## GAL1, Gallinacin-1, Gallus gallus

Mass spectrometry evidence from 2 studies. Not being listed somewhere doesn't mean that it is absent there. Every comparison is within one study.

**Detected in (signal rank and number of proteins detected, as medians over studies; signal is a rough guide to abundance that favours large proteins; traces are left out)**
• brain  rank 820 of 6300 (1 study)

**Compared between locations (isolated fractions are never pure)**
• migrasomes (collagen) vs cell body, in Gallus gallus embryo cells: 2.9-fold lower (n=3)
• migrasomes (trypsin) vs cell body, in Gallus gallus embryo cells: 3.4-fold lower (n=2)